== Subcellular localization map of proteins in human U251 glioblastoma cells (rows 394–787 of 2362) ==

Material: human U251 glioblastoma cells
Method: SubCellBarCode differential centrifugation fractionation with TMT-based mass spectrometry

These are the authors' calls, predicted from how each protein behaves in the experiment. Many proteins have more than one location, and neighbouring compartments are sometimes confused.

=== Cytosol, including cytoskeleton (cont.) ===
Symbol	Name	Note
DBNDD1	Dysbindin domain-containing protein 1	
DCAF11	DDB1- and CUL4-associated factor 11	
DCAF7	DDB1- and CUL4-associated factor 7	
DCP1B	mRNA-decapping enzyme 1B	
DDHD1	Phospholipase DDHD1	
DDT	D-dopachrome decarboxylase	
DERA	Deoxyribose-phosphate aldolase	
DFFA	DNA fragmentation factor subunit alpha	
DHX58	ATP-dependent RNA helicase DHX58	
DIAPH2	Protein diaphanous homolog 2	
DIP2A	Disco-interacting protein 2 homolog A	UniProt's location: cell membrane and mitochondrion
DIS3L	DIS3-like exonuclease 1	
DNAJC2	DnaJ homolog subfamily C member 2	
DPH3	Diphthamide biosynthesis protein 3	
DPH6	Diphthine--ammonia ligase	
DUS1L	tRNA-dihydrouridine(16/17) synthase [NAD(P)(+)]-like	
DYRK1A	Dual specificity tyrosine-phosphorylation-regulated kinase 1A	UniProt's location: nucleus
E2F5	Transcription factor E2F5	UniProt's location: nucleus
ECHDC1	Ethylmalonyl-CoA decarboxylase	
EDC3	Enhancer of mRNA-decapping protein 3	
EIF1	Eukaryotic translation initiation factor 1	
EIF2A	Eukaryotic translation initiation factor 2A	
EIF2B1	Translation initiation factor eIF2B subunit alpha	
EIF2S1	Eukaryotic translation initiation factor 2 subunit 1	
EIF2S2	Eukaryotic translation initiation factor 2 subunit 2	
EIF2S3	Eukaryotic translation initiation factor 2 subunit 3	
EIF3B	Eukaryotic translation initiation factor 3 subunit B	
EIF3M	Eukaryotic translation initiation factor 3 subunit M	
EIF4A2	Eukaryotic initiation factor 4A-II	
EIF4E	Eukaryotic translation initiation factor 4E	
EIF4E3	Eukaryotic translation initiation factor 4E type 3	
EIF4ENIF1	Eukaryotic translation initiation factor 4E transporter	
EIF4G1	Eukaryotic translation initiation factor 4 gamma 1	
EIF4G2	Eukaryotic translation initiation factor 4 gamma 2	
EIF4G3	Eukaryotic translation initiation factor 4 gamma 3	
EIF5	Eukaryotic translation initiation factor 5	
EIF5B	Eukaryotic translation initiation factor 5B	
EML3	Echinoderm microtubule-associated protein-like 3	
EPM2AIP1	EPM2A-interacting protein 1	UniProt's location: endoplasmic reticulum
EPN1	Epsin-1	
EPS15	Epidermal growth factor receptor substrate 15	
EPS15L1	Epidermal growth factor receptor substrate 15-like 1	UniProt's location: cell membrane and nucleus
EPS8	Epidermal growth factor receptor kinase substrate 8	
ETNK1	Ethanolamine kinase 1	
EVI5	Ecotropic viral integration site 5 protein homolog	
EVL	Ena/VASP-like protein	
EXOC1	Exocyst complex component 1	
EXOC2	Exocyst complex component 2	UniProt's location: midbody and midbody ring
EXOC3	Exocyst complex component 3	
EXOC5	Exocyst complex component 5	
EXOC6B	Exocyst complex component 6B	
EXOC7	Exocyst complex component 7	
EXOC8	Exocyst complex component 8	
FAM83G	Protein FAM83G	
FAM91A1	Protein FAM91A1	
FBXL12	F-box/LRR-repeat protein 12	
FBXL3	F-box/LRR-repeat protein 3	
FBXO22	F-box only protein 22	
FBXO3	F-box only protein 3	UniProt's location: nucleus
FBXW5	F-box/WD repeat-containing protein 5	
FBXW9	F-box/WD repeat-containing protein 9	
FCHO2	F-BAR domain only protein 2	UniProt's location: membrane and clathrin-coated pit
FCHSD2	F-BAR and double SH3 domains protein 2	
FEM1B	Protein fem-1 homolog B	
FERMT2	Fermitin family homolog 2	
FHL3	Four and a half LIM domains protein 3	
FIG4	Polyphosphoinositide phosphatase	UniProt's location: endosome membrane
FKBP1A	Peptidyl-prolyl cis-trans isomerase FKBP1A	
FKBP3	Peptidyl-prolyl cis-trans isomerase FKBP3	UniProt's location: nucleus
FLAD1	FAD synthase	
FLCN	Folliculin	
FLNA	Filamin-A	
FNIP1	Folliculin-interacting protein 1	
GABARAP	Gamma-aminobutyric acid receptor-associated protein	
GABARAPL2	Gamma-aminobutyric acid receptor-associated protein-like 2	
GAN	Gigaxonin	
GANC	Neutral alpha-glucosidase C	
GBF1	Golgi-specific brefeldin A-resistance guanine nucleotide exchange factor 1	
GCA	Grancalcin	
GDI1	Rab GDP dissociation inhibitor alpha	
GDI2	Rab GDP dissociation inhibitor beta	
GEMIN6	Gem-associated protein 6	
GFOD1	Glucose-fructose oxidoreductase domain-containing protein 1	UniProt's location: secreted
GFOD2	Glucose-fructose oxidoreductase domain-containing protein 2	UniProt's location: secreted and extracellular space
GID4	Glucose-induced degradation protein 4 homolog	
GLCCI1	Glucocorticoid-induced transcript 1 protein	
GLI3	Transcriptional activator GLI3	
GOLPH3L	Golgi phosphoprotein 3-like	UniProt's location: Golgi
GOPC	Golgi-associated PDZ and coiled-coil motif-containing protein	
GPS1	COP9 signalosome complex subunit 1	
GRHPR	Glyoxylate reductase/hydroxypyruvate reductase	
GSKIP	GSK3B-interacting protein	
GSTM4	Glutathione S-transferase Mu 4	
GSTZ1	Maleylacetoacetate isomerase	
GTF3A	Transcription factor IIIA	UniProt's location: nucleus
GYS1	Glycogen [starch] synthase, muscle	
HDGF	Hepatoma-derived growth factor	
HECA	Headcase protein homolog	
HERC1	Probable E3 ubiquitin-protein ligase HERC1	
HGS	Hepatocyte growth factor-regulated tyrosine kinase substrate	
HIP1R	Huntingtin-interacting protein 1-related protein	
HMGB3	High mobility group protein B3	
HOXD13	Homeobox protein Hox-D13	UniProt's location: nucleus
HPRT1	Hypoxanthine-guanine phosphoribosyltransferase	
HPS4	BLOC-3 complex member HPS4	
HSPA12A	Heat shock 70 kDa protein 12A	
HSPA14	Heat shock 70 kDa protein 14	
HSPA4	Heat shock 70 kDa protein 4	
HSPA4L	Heat shock 70 kDa protein 4L	
HSPA6	Heat shock 70 kDa protein 6	
HSPBAP1	HSPB1-associated protein 1	
HSPH1	Heat shock protein 105 kDa	
HUWE1	E3 ubiquitin-protein ligase HUWE1	
IFRD1	Interferon-related developmental regulator 1	
IFT122	Intraflagellar transport protein 122 homolog	
IFT140	Intraflagellar transport protein 140 homolog	
IMPDH2	Inosine-5'-monophosphate dehydrogenase 2	
IQGAP2	Ras GTPase-activating-like protein IQGAP2	
IRF3	Interferon regulatory factor 3	
ITCH	E3 ubiquitin-protein ligase Itchy homolog	
KATNAL2	Katanin p60 ATPase-containing subunit A-like 2	
KBTBD8	Kelch repeat and BTB domain-containing protein 8	
KCTD10	BTB/POZ domain-containing adapter for CUL3-mediated RhoA degradation protein 3	UniProt's location: nucleus
KCTD3	BTB/POZ domain-containing protein KCTD3	UniProt's location: cell membrane
KCTD5	BTB/POZ domain-containing protein KCTD5	
KEAP1	Kelch-like ECH-associated protein 1	
KIAA0586	Protein TALPID3	
KIAA1217	Sickle tail protein homolog	
KLF10	Krueppel-like factor 10	UniProt's location: nucleus
KLHDC2	Kelch domain-containing protein 2	UniProt's location: nucleus
KLHL18	Kelch-like protein 18	
KLHL26	Kelch-like protein 26	
KPNA3	Importin subunit alpha-4	
LPIN1	Phosphatidate phosphatase LPIN1	
LRCH1	Leucine-rich repeat and calponin homology domain-containing protein 1	
LRCH3	DISP complex protein LRCH3	
LRRC14	Leucine-rich repeat-containing protein 14	
LRRC40	Leucine-rich repeat-containing protein 40	
LRRC42	Leucine-rich repeat-containing protein 42	
LRRC45	Leucine-rich repeat-containing protein 45	
LRRFIP2	Leucine-rich repeat flightless-interacting protein 2	
LSM1	U6 snRNA-associated Sm-like protein LSm1	
LSM2	U6 snRNA-associated Sm-like protein LSm2	UniProt's location: nucleus
LSM3	U6 snRNA-associated Sm-like protein LSm3	UniProt's location: nucleus
LSM6	U6 snRNA-associated Sm-like protein LSm6	
LSM7	U6 snRNA-associated Sm-like protein LSm7	UniProt's location: nucleus
LZTR1	Leucine-zipper-like transcriptional regulator 1	UniProt's location: endomembrane system and recycling endosome
MAGOH	Protein mago nashi homolog	
MAP1A	Microtubule-associated protein 1A	
MAP3K2	Mitogen-activated protein kinase kinase kinase 2	
MAPK1IP1L	MAPK-interacting and spindle-stabilizing protein-like	
MAST3	Microtubule-associated serine/threonine-protein kinase 3	
MAT2A	S-adenosylmethionine synthase isoform type-2	
MCMBP	Mini-chromosome maintenance complex-binding protein	UniProt's location: nucleus
MEA1	Male-enhanced antigen 1	
MED26	Mediator of RNA polymerase II transcription subunit 26	UniProt's location: nucleus
MED28	Mediator of RNA polymerase II transcription subunit 28	
METTL2B	tRNA N(3)-cytidine methyltransferase METTL2B	
MEX3D	RNA-binding protein MEX3D	
MICAL3	[F-actin]-monooxygenase MICAL3	
MICALL1	MICAL-like protein 1	
MIEN1	Migration and invasion enhancer 1	
MKNK1	MAP kinase-interacting serine/threonine-protein kinase 1	
MKS1	Tectonic-like complex member MKS1	
MMADHC	Cobalamin trafficking protein CblD	
MOB3A	MOB kinase activator 3A	
MON1A	Vacuolar fusion protein MON1 homolog A	
MPHOSPH9	M-phase phosphoprotein 9	
MSN	Moesin	
MTMR6	Phosphatidylinositol-3,5-bisphosphate 3-phosphatase MTMR6	
MTMR9	Myotubularin-related protein 9	
MTPN	Myotrophin	
MYCBP	c-Myc-binding protein	
MYH10	Myosin-10	UniProt's location: cell projection and lamellipodium
MYLK	Myosin light chain kinase, smooth muscle	
MZT1	Mitotic-spindle organizing protein 1	
NAA16	N-alpha-acetyltransferase 16, NatA auxiliary subunit	
NACA	Nascent polypeptide-associated complex subunit alpha	
NAE1	NEDD8-activating enzyme E1 regulatory subunit	UniProt's location: cell membrane
NANS	N-acetylneuraminate-9-phosphate synthase	
NAV1	Neuron navigator 1	
NCKAP1	Nck-associated protein 1	UniProt's location: cell membrane and cell projection
NFKBIB	NF-kappa-B inhibitor beta	
NGLY1	Peptide-N(4)-(N-acetyl-beta-glucosaminyl)asparagine amidase	
NHSL1	NHS-like protein 1	
NIF3L1	NIF3-like protein 1	
NMD3	60S ribosomal export protein NMD3	
NPRL2	GATOR1 complex protein NPRL2	UniProt's location: lysosome
NR2C2AP	Nuclear receptor 2C2-associated protein	UniProt's location: nucleus
NR3C1	Glucocorticoid receptor	
NSMAF	Protein FAN	
NTPCR	Cancer-related nucleoside-triphosphatase	
NUCKS1	Nuclear ubiquitous casein and cyclin-dependent kinase substrate 1	UniProt's location: nucleus and chromosome
NUDT12	NAD-capped RNA hydrolase NUDT12	
NUDT4	Diphosphoinositol polyphosphate phosphohydrolase 2	
NUDT9	ADP-ribose pyrophosphatase, mitochondrial	UniProt's location: mitochondrion
NUTF2	Nuclear transport factor 2	
OGFOD1	Prolyl 3-hydroxylase OGFOD1	
OLA1	Obg-like ATPase 1	
OSBPL1A	Oxysterol-binding protein-related protein 1	UniProt's location: late endosome
OSBPL9	Oxysterol-binding protein-related protein 9	UniProt's location: late endosome membrane and Golgi
PAIP2	Polyadenylate-binding protein-interacting protein 2	
PANK2	Pantothenate kinase 2, mitochondrial	
PARD6B	Partitioning defective 6 homolog beta	
PATL1	Protein PAT1 homolog 1	
PAWR	PRKC apoptosis WT1 regulator protein	
PCMTD1	Protein-L-isoaspartate O-methyltransferase domain-containing protein 1	
PDAP1	28 kDa heat- and acid-stable phosphoprotein	
PDCD2	Programmed cell death protein 2	UniProt's location: nucleus
PDE12	2',5'-phosphodiesterase 12	UniProt's location: mitochondrion
PDE4DIP	Myomegalin	
PEX5	Peroxisomal targeting signal 1 receptor	
PEX7	Peroxisomal targeting signal 2 receptor	
PFDN2	Prefoldin subunit 2	
PFDN4	Prefoldin subunit 4	
PFDN5	Prefoldin subunit 5	
PFDN6	Prefoldin subunit 6	
PHACTR4	Phosphatase and actin regulator 4	
PHLDA3	Pleckstrin homology-like domain family A member 3	
PHPT1	14 kDa phosphohistidine phosphatase	
PICALM	Phosphatidylinositol-binding clathrin assembly protein	
PIKFYVE	1-phosphatidylinositol 3-phosphate 5-kinase	
PIP4K2A	Phosphatidylinositol 5-phosphate 4-kinase type-2 alpha	
PIP4K2B	Phosphatidylinositol 5-phosphate 4-kinase type-2 beta	
PKIA	cAMP-dependent protein kinase inhibitor alpha	
PKIG	cAMP-dependent protein kinase inhibitor gamma	
PKN2	Serine/threonine-protein kinase N2	
PLCB3	1-phosphatidylinositol 4,5-bisphosphate phosphodiesterase beta-3	
PLCL2	Inactive phospholipase C-like protein 2	
PLEKHA7	Pleckstrin homology domain-containing family A member 7	
PPP1CB	Serine/threonine-protein phosphatase PP1-beta catalytic subunit	
PPP1R13B	Apoptosis-stimulating of p53 protein 1	
PPP1R14C	Protein phosphatase 1 regulatory subunit 14C	
PPP1R21	Protein phosphatase 1 regulatory subunit 21	UniProt's location: early endosome
PPP2R5C	Serine/threonine-protein phosphatase 2A 56 kDa regulatory subunit gamma isoform	UniProt's location: nucleus and chromosome
PRDX6	Peroxiredoxin-6	
PRKACB	cAMP-dependent protein kinase catalytic subunit beta	
PRKAR1A	cAMP-dependent protein kinase type I-alpha regulatory subunit	UniProt's location: cell membrane
PRKAR1B	cAMP-dependent protein kinase type I-beta regulatory subunit	UniProt's location: cell membrane
PRKD1	Serine/threonine-protein kinase D1	
PRKD2	Serine/threonine-protein kinase D2	
PRKD3	Serine/threonine-protein kinase D3	
PRRC1	Protein PRRC1	
PSAT1	Phosphoserine aminotransferase	
PSD3	PH and SEC7 domain-containing protein 3	UniProt's location: cell membrane and cell projection
PSMA1	Proteasome subunit alpha type-1	
PSMA3	Proteasome subunit alpha type-3	
PSMA4	Proteasome subunit alpha type-4	
PSMA5	Proteasome subunit alpha type-5	
PSMA6	Proteasome subunit alpha type-6	
PSMB2	Proteasome subunit beta type-2	
PSMB4	Proteasome subunit beta type-4	
PSMB5	Proteasome subunit beta type-5	
PSMB7	Proteasome subunit beta type-7	
PSMC1	26S proteasome regulatory subunit 4	
PSMC2	26S proteasome regulatory subunit 7	
PSMC3	26S proteasome regulatory subunit 6A	
PSMC4	26S proteasome regulatory subunit 6B	
PSMD1	26S proteasome non-ATPase regulatory subunit 1	
PSMD11	26S proteasome non-ATPase regulatory subunit 11	
PSMD12	26S proteasome non-ATPase regulatory subunit 12	
PSMD13	26S proteasome non-ATPase regulatory subunit 13	
PSMD2	26S proteasome non-ATPase regulatory subunit 2	
PSMD3	26S proteasome non-ATPase regulatory subunit 3	
PSMD4	26S proteasome non-ATPase regulatory subunit 4	
PSMD6	26S proteasome non-ATPase regulatory subunit 6	
PSMD8	26S proteasome non-ATPase regulatory subunit 8	
PSMG4	Proteasome assembly chaperone 4	
PTGR2	Prostaglandin reductase 2	
PTMA	Prothymosin alpha	UniProt's location: nucleus
R3HDM2	R3H domain-containing protein 2	UniProt's location: nucleus
RAB3GAP1	Rab3 GTPase-activating protein catalytic subunit	
RAB3GAP2	Rab3 GTPase-activating protein non-catalytic subunit	
RAC1	Ras-related C3 botulinum toxin substrate 1	
RAD1	Cell cycle checkpoint protein RAD1	UniProt's location: nucleus
RAD23B	UV excision repair protein RAD23 homolog B	
RAD51	DNA repair protein RAD51 homolog 1	
RAD51B	DNA repair protein RAD51 homolog 2	UniProt's location: nucleus
RAD51D	DNA repair protein RAD51 homolog 4	
RALBP1	RalA-binding protein 1	
RALGAPA1	Ral GTPase-activating protein subunit alpha-1	
RALGAPA2	Ral GTPase-activating protein subunit alpha-2	
RANBP1	Ran-specific GTPase-activating protein	
RASSF2	Ras association domain-containing protein 2	
RASSF5	Ras association domain-containing protein 5	
RASSF7	Ras association domain-containing protein 7	
RCAN1	Calcipressin-1	
RDX	Radixin	
REPS1	RalBP1-associated Eps domain-containing protein 1	UniProt's location: membrane and clathrin-coated pit
RIOK1	Serine/threonine-protein kinase RIO1	
RNF146	E3 ubiquitin-protein ligase RNF146	
RNF213	E3 ubiquitin-protein ligase RNF213	
RNF216	E3 ubiquitin-protein ligase RNF216	
RPAP3	RNA polymerase II-associated protein 3	
RPGR	X-linked retinitis pigmentosa GTPase regulator	
RPS6KA1	Ribosomal protein S6 kinase alpha-1	
RPS6KA5	Ribosomal protein S6 kinase alpha-5	
RPS6KC1	Ribosomal protein S6 kinase delta-1	
RUVBL1	RuvB-like 1	
RUVBL2	RuvB-like 2	
RWDD1	RWD domain-containing protein 1	
S100A11	Protein S100-A11	
SAAL1	Protein SAAL1	UniProt's location: nucleus
SCLY	Selenocysteine lyase	
SCRN1	Secernin-1	
SCYL2	SCY1-like protein 2	
SDCCAG8	Serologically defined colon cancer antigen 8	
SEC13	Protein SEC13 homolog	
SEC16A	Protein transport protein Sec16A	
SEC23A	Protein transport protein Sec23A	
SEC23IP	SEC23-interacting protein	
SEC24C	Protein transport protein Sec24C	
SENP8	Sentrin-specific protease 8	
SESN1	Sestrin-1	
SETD3	Actin-histidine N-methyltransferase	
SH3BGRL	Adapter SH3BGRL	
SH3BP5L	SH3 domain-binding protein 5-like	
SHCBP1	SHC SH2 domain-binding protein 1	
SHKBP1	SH3KBP1-binding protein 1	UniProt's location: lysosome
SHOC2	Leucine-rich repeat protein SHOC-2	
SIK3	Serine/threonine-protein kinase SIK3	
SIPA1	Signal-induced proliferation-associated protein 1	
SMCR8	Guanine nucleotide exchange protein SMCR8	
SMG7	Nonsense-mediated mRNA decay factor SMG7	
SMUG1	Single-strand selective monofunctional uracil DNA glycosylase	UniProt's location: nucleus
SNX16	Sorting nexin-16	
SNX18	Sorting nexin-18	
SNX3	Sorting nexin-3	
SNX33	Sorting nexin-33	
SNX4	Sorting nexin-4	UniProt's location: early endosome membrane
SNX6	Sorting nexin-6	
SNX7	Sorting nexin-7	UniProt's location: early endosome membrane
SNX9	Sorting nexin-9	
SPIRE1	Protein spire homolog 1	
SRGAP1	SLIT-ROBO Rho GTPase-activating protein 1	
SRGAP3	SLIT-ROBO Rho GTPase-activating protein 3	
SRI	Sorcin	
SRP68	Signal recognition particle subunit SRP68	
SRP72	Signal recognition particle subunit SRP72	
STARD5	StAR-related lipid transfer protein 5	
STK10	Serine/threonine-protein kinase 10	UniProt's location: cell membrane
STK11	Serine/threonine-protein kinase STK11	
STMN2	Stathmin-2	
STRADA	STE20-related kinase adapter protein alpha	
STRIP1	Striatin-interacting protein 1	
STRIP2	Striatin-interacting protein 2	
STRN	Striatin	
STRN3	Striatin-3	
STRN4	Striatin-4	
STUB1	E3 ubiquitin-protein ligase CHIP	
SYNJ1	Synaptojanin-1	
SZRD1	SUZ RNA-binding domain-containing	
SZT2	KICSTOR complex protein SZT2	UniProt's location: lysosome and peroxisome
TAGLN2	Transgelin-2	
TALDO1	Transaldolase	
TANC1	Protein TANC1	UniProt's location: postsynaptic density
TANC2	Protein TANC2	UniProt's location: cell projection and dendritic spine
TANGO6	Transport and Golgi organization protein 6 homolog	UniProt's location: membrane
TAOK1	Serine/threonine-protein kinase TAO1	
TBC1D16	TBC1 domain family member 16	
TBC1D5	TBC1 domain family member 5	
TGFBRAP1	Transforming growth factor-beta receptor-associated protein 1	
TGM2	Protein-glutamine gamma-glutamyltransferase 2	
TGS1	Trimethylguanosine synthase	
THOC3	THO complex subunit 3	UniProt's location: nucleus
TICAM1	TIR domain-containing adapter molecule 1	
TLN2	Talin-2	
TMCO4	Transmembrane and coiled-coil domain-containing protein 4	UniProt's location: membrane
TMSB10	Thymosin beta-10	
TNS1	Tensin-1	
TOM1L2	TOM1-like protein 2	
TP53BP2	Apoptosis-stimulating of p53 protein 2	
TPD52	Tumor protein D52	
TPM4	Tropomyosin alpha-4 chain	
TPMT	Thiopurine S-methyltransferase	
TPRKB	EKC/KEOPS complex subunit TPRKB	
TRAF4	TNF receptor-associated factor 4	
TRAF7	E3 ubiquitin-protein ligase TRAF7	
TRAFD1	TRAF-type zinc finger domain-containing protein 1	
TRAPPC1	Trafficking protein particle complex subunit 1	UniProt's location: Golgi and endoplasmic reticulum
TRAPPC13	Trafficking protein particle complex subunit 13	
TRAPPC5	Trafficking protein particle complex subunit 5	UniProt's location: Golgi and endoplasmic reticulum
TRAPPC6B	Trafficking protein particle complex subunit 6B	UniProt's location: Golgi and endoplasmic reticulum
TRAPPC8	Trafficking protein particle complex subunit 8	UniProt's location: Golgi
TRIM44	Tripartite motif-containing protein 44	
TRMT12	tRNA wybutosine-synthesizing protein 2 homolog	
TRUB1	Pseudouridylate synthase TRUB1	
TSC22D1	TSC22 domain family protein 1	
TTC12	Tetratricopeptide repeat protein 12	
TTC21B	Tetratricopeptide repeat protein 21B	
TTI2	TELO2-interacting protein 2	
TUBA4A	Tubulin alpha-4A chain	
TUBB8	Tubulin beta-8 chain	
TUBG1	Tubulin gamma-1 chain	